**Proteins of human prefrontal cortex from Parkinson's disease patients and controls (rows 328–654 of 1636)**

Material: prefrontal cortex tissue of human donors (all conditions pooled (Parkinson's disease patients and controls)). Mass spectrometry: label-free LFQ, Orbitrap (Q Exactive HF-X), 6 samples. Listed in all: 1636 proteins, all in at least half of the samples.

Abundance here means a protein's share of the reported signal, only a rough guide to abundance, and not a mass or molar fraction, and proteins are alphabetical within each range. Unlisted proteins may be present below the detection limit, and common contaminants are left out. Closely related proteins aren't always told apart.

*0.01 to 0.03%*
• ABI1 [Q8IZP0]
• ACAA2 [P42765]
• ACBD7 [Q8N6N7]
• ACO1 [P21399]
• ACP1 [P24666]
• ACTR1A [P61163]
• ACTR2 [P61160]
• ACTR3 [P61158]
• ACTR3B [Q9P1U1]
• ACYP1 [G3V2U7]
• ADD3 [Q9UEY8]
• AGL [P35573]
• AHNAK2 [Q8IVF2]
• AK3 [Q9UIJ7]
• ANP32A [P39687]
• ANXA1 [P04083]
• APLP1 [P51693]
• APOA1 [P02647]
• APP [P05067]
• ARPC1A [Q92747]
• ARPC2 [O15144]
• ARPC4 [P59998]
• ARPC5L [Q9BPX5]
• ARPP19 [P56211]
• ARRB1 [P49407]
• ASS1 [P00966]
• ATIC [P31939]
• ATOX1 [E5RIM7]
• ATP1A3 [A0A0A0MT26]
• ATP1B1 [P05026]
• ATP6V1C1 [P21283]
• ATP6V1D [Q9Y5K8]
• ATP6V1F [Q16864]
• ATP6V1G2 [H0Y474]
• ATP6V1H [Q9UI12]
• BAG3 [O95817]
• BCAS1 [O75363]
• BDH2 [Q9BUT1]
• BLVRA [P53004]
• BLVRB [P30043]
• BOLA2 [Q9H3K6]
• BSN [Q9UPA5]
• CACYBP [Q9HB71]
• CALM2 [E7EMB3]
• CAPG [P40121]
• CAPZA1 [P52907]
• CARS1 [P49589]
• CAST [P20810]
• CAT [P04040]
• CBS [P35520]
• CCT4 [P50991]
• CCT5 [P48643]
• CCT7 [Q99832]
• CDC37 [Q16543]
• CDC42 [P60953]
• CEND1 [Q8N111]
• CLTA [P09496]
• CLTB [P09497]
• CLU [P10909]
• CNDP1 [Q96KN2]
• CNP [P09543]
• COPS4 [Q9BT78]
• CORO1A [P31146]
• CORO1C [Q9ULV4]
• COTL1 [Q14019]
• CP [P00450]
• CPLX1 [O14810]
• CRK [P46108]
• CRYAB [P02511]
• CRYL1 [Q9Y2S2]
• CRYZ [Q08257]
• CST3 [P01034]
• CTBP1 [Q13363]
• CTSB [P07858]
• CTTN [Q14247]
• CUL3 [Q13618]
• CUTA [O60888]
• CYB5R3 [P00387]
• DBN1 [Q16643]
• DCTN2 [Q13561]
• DDAH2 [O95865]
• DDB1 [Q16531]
• DDT [J3KQ18]
• DECR1 [Q16698]
• DLD [P09622]
• DLST [P36957]
• DMTN [Q08495]
• DNM1L [O00429]
• DTD1 [Q8TEA8]
• ECH1 [Q13011]
• EEF1B2 [P24534]
• EEF1D [E9PRY8]
• EHD3 [Q9NZN3]
• EIF4B [E7EX17]
• ENOPH1 [Q9UHY7]
• EPB41L2 [E9PHY5]
• EPN1 [Q9Y6I3]
• ETFA [P13804]
• ETFB [P38117]
• FABP5 [Q01469]
• FARSB [Q9NSD9]
• FBXO2 [Q9UK22]
• FDPS [P14324]
• FGA [P02671]
• FGB [P02675]
• FGG [C9JC84]
• FKBP3 [Q00688]
• FKBP4 [Q02790]
• FN3K [Q9H479]
• FN3KRP [Q9HA64]
• FTH1 [P02794]
• G6PD [P11413]
• GABARAPL2 [P60520]
• GAS7 [O60861]
• GJA1 [P17302]
• GNPDA1 [P46926]
• GPD1L [Q8N335]
• GPRIN1 [Q7Z2K8]
• GPX4 [A0A087WT12]
• GRB2 [P62993]
• GSR [P00390]
• GSTT1 [P30711]
• HADH [Q16836]
• HAPLN1 [P10915]
• HBG2 [P69892]
• HDGF [P51858]
• HDGFRP3 [A0A024R216]
• HIBADH [P31937]
• HNMT [P50135]
• HNRNPD [Q14103]
• HPX [P02790]
• HSP90B1 [P14625]
• HSPA4L [O95757]
• IAH1 [Q2TAA2]
• ICAM5 [Q9UMF0]
• IDH1 [O75874]
• IDH3A [P50213]
• IGHG2 [P01859]
• IGKC [P01834]
• IGLL5 [A0A0B4J231]
• KHSRP [A0A087WTP3]
• KRAS [P01116]
• LGALS1 [P09382]
• LGALS3 [P17931]
• LSAMP [H3BLU2]
• MAG [P20916]
• MAP1LC3A [Q9H492]
• MAP2K1 [Q02750]
• MAPK3 [P27361]
• MAPRE1 [Q15691]
• MAT2B [Q9NZL9]
• ME1 [P48163]
• MIF [P14174]
• NAGK [Q9UJ70]
• NANS [Q9NR45]
• NAP1L4 [Q99733]
• NAPB [A0A087WZQ7]
• NARS1 [O43776]
• NAXD [Q8IW45]
• NAXE [Q8NCW5]
• NCL [P19338]
• NIF3L1 [Q9GZT8]
• NIPSNAP1 [Q9BPW8]
• NIT2 [Q9NQR4]
• NQO1 [P15559]
• NQO2 [P16083]
• NSFL1C [Q9UNZ2]
• NUCKS1 [Q9H1E3]
• NUDT21 [O43809]
• NUDT3 [O95989]
• NUTF2 [P61970]
• OLA1 [J3KQ32]
• ORM1 [P02763]
• OTUB1 [F5H6Q1]
• P4HB [P07237]
• PABPC1 [P11940]
• PADI2 [Q9Y2J8]
• PAFAH1B1 [P43034]
• PAFAH1B3 [Q15102]
• PAICS [P22234]
• PAK3 [O75914]
• PCBP1 [Q15365]
• PCP4 [P48539]
• PCSK1N [Q9UHG2]
• PCYT2 [Q99447]
• PDCD6IP [Q8WUM4]
• PDHA1 [P08559]
• PDHB [P11177]
• PDIA3 [P30101]
• PEPD [P12955]
• PFAS [O15067]
• PGLS [O95336]
• PGM2L1 [Q6PCE3]
• PHYHIPL [Q96FC7]
• PIP4K2A [P48426]
• PITPNA [F5GWE5]
• PLS3 [P13797]
• PMP2 [P02689]
• PPAT [Q06203]
• PPIB [P23284]
• PPM1A [P35813]
• PPP1CB [P62140]
• PPP3CB [P16298]
• PRDX3 [P30048]
• PREP [P48147]
• PREPL [Q4J6C6]
• PRKAR2A [P13861]
• PRKAR2B [P31323]
• PRPS1 [P60891]
• PRRT2 [Q7Z6L0]
• PSIP1 [O75475]
• PSMA2 [P25787]
• PSMA3 [P25788]
• PSMA5 [P28066]
• PSMA6 [G3V5Z7]
• PSMB1 [P20618]
• PSMB2 [P49721]
• PSMB4 [P28070]
• PSMB6 [P28072]
• PTGR1 [Q14914]
• PTMS [F5GXR3]
• PTPA [Q15257]
• PURA [Q00577]
• PYGM [P11217]
• RAB11B [Q15907]
• RAB5C [P51148]
• RAB6A [P20340]
• RAD23B [P54727]
• RBP1 [A0A0A0MQT0]
• RDX [P35241]
• RHOA [P61586]
• RTN3 [O95197]
• S100A1 [Q5T7Y6]
• S100A13 [Q99584]
• SAA1 [P0DJI8]
• SARS [Q5T5C7]
• SEPTIN6 [Q14141]
• SEPTIN8 [Q92599]
• SERPINA3 [P01011]
• SET [Q01105]
• SGIP1 [Q9BQI5]
• SH3BGRL2 [Q9UJC5]
• SH3BGRL3 [Q9H299]
• SIRPA [P78324]
• SKP1 [P63208]
• SNAP25 [P60880]
• SSB [P05455]
• SSBP1 [Q04837]
• SUB1 [P53999]
• SUMO3 [A8MU27]
• TAGLN [Q01995]
• TCEAL3 [Q969E4]
• TCP1 [P17987]
• TF [P02787]
• TFG [Q92734]
• THY1 [E9PNQ8]
• TNC [P24821]
• TOLLIP [Q9H0E2]
• TOM1L2 [Q6ZVM7]
• TPD52 [P55327]
• TPP1 [O14773]
• TRIM2 [Q9C040]
• TTR [P02766]
• TUBA4A [P68366]
• TUBB [P07437]
• TXNDC17 [Q9BRA2]
• TXNL1 [O43396]
• UBE2L3 [P68036]
• UBE2M [P61081]
• USP14 [P54578]
• VAPA [Q9P0L0]
• VAT1 [Q99536]
• VAT1L [Q9HCJ6]
• WASF1 [Q92558]
• WBP2 [Q969T9]
• XPNPEP1 [Q9NQW7]
• YARS1 [P54577]

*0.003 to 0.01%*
• AARS1 [P49588]
• ABHD14A-ACY1 [A0A1B0GW23]
• ABRACL [Q9P1F3]
• ANXA7 [P20073]
• AP2S1 [M0QYZ2]
• ARPC3 [O15145]
• ASPA [P45381]
• CAB39 [Q9Y376]
• CALR [P27797]
• CAPN1 [P07384]
• CAPS [Q13938]
• CAPZA2 [P47755]
• CRKL [P46109]
• DNM1 [Q05193]
• DNPH1 [H0Y8X4]
• DYNC1H1 [Q14204]
• EDF1 [O60869]
• EEA1 [Q15075]
• ERMN [Q8TAM6]
• FAH [P16930]
• FAHD1 [Q6P587]
• GANAB [Q14697]
• GPHN [Q9NQX3]
• HMGN3 [A0A087WZE9]
• IGSF8 [Q969P0]
• JPT1 [Q9UK76]
• LCMT1 [Q9UIC8]
• LGALSL [Q3ZCW2]
• NECAP1 [Q8NC96]
• NIPSNAP2 [O75323]
• NMT1 [P30419]
• NUDC [Q9Y266]
• NUDT5 [A6NFX8]
• OGA [O60502]
• PAK2 [Q13177]
• PDCD5 [O14737]
• PDXK [O00764]
• PFDN6 [O15212]
• PFKP [Q01813]
• PGAM2 [P15259]
• PHPT1 [Q9NRX4]
• PLCD1 [P51178]
• RBMX [P38159]
• RTCB [Q9Y3I0]
• SH3GL3 [Q99963]
• SH3GLB2 [Q9NR46]
• TLN1 [Q9Y490]
• TST [Q16762]
• UBE2D3 [P61077]
• UBE2O [Q9C0C9]